**Ppp1r13l (Protein phosphatase 1, regulatory subunit 13 like), Rattus norvegicus**

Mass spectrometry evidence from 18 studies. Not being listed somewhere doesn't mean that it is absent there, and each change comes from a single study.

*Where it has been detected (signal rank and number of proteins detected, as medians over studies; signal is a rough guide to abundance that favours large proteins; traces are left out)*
- cardiomyocytes [#1400 of 5500 (1 study)]
- right atrium [#1700 of 5700 (1 study)]
- left atrium [#1800 of 5600 (1 study)]
- heart [#1800 of 5500 (4 studies, 1300 to 1900)]
- primitive heart tube [#2100 of 7100 (1 study)]
- heart left ventricle [#1600 of 3400 (3 studies, 1400 to 2000)]
- submandibular gland [#2100 of 4700 (1 study)]
- right ventricle [#2400 of 5300 (1 study)]
- left ventricle [#2600 of 5400 (1 study)]
- NR8383 cells [#2800 of 6000 (1 study)]
- cultured neuronal cells [#3500 of 6300 (1 study)]
- heart primordium [#4200 of 7200 (1 study)]
- bone marrow mesenchymal stromal cells [#5100 of 7300 (1 study)]
- INS-1E cells [#6400 of 10000 (1 study)]

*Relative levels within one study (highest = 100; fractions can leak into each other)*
- right atrium 100, left atrium 88, right ventricle 49, left ventricle 45

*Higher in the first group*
- neonatal rat ventricular myocytes in culture | Tbx18 transduction vs GFP transduction | 1.4× (n=5)

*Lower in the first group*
- membrane-enriched fraction of rat L6 myoblast cell line differentiated into myotubes | 7-day myotubes vs undifferentiated myoblasts | 1.3× (n=3)

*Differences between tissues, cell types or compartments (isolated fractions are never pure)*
- Rattus norvegicus INS-1E cells | cytoplasm vs total lysate | 1.8× higher (n=3)
- heart tissue of rats | left atrium vs left ventricle | 2× higher (n=3)
- heart tissue of rats | right atrium vs right ventricle | 2× higher (n=3)

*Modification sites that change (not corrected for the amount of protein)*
- S102 phosphorylation (F1LW07): differentiated rat L6 myotubes | aripiprazole vs untreated | 5× higher (n=4)
- S102 phosphorylation (F1LW07): differentiated rat L6 myotubes | hyperosmotic stress vs untreated | 5.7× higher (n=3)
- S110 phosphorylation (F1LW07): differentiated rat L6 myotubes | hyperosmotic stress vs untreated | 4.1× higher (n=3)
- S73 phosphorylation (F1LW07): differentiated rat L6 myotubes | aripiprazole vs untreated | 1.6× higher (n=4)
- S73 phosphorylation (F1LW07): differentiated rat L6 myotubes | thapsigargin vs untreated | 3.4× lower (n=4)
- S81 phosphorylation (F1LW07): differentiated rat L6 myotubes | aripiprazole vs untreated | 2.2× higher (n=4)
- S81 phosphorylation (F1LW07): differentiated rat L6 myotubes | thapsigargin vs untreated | 2.5× lower (n=4)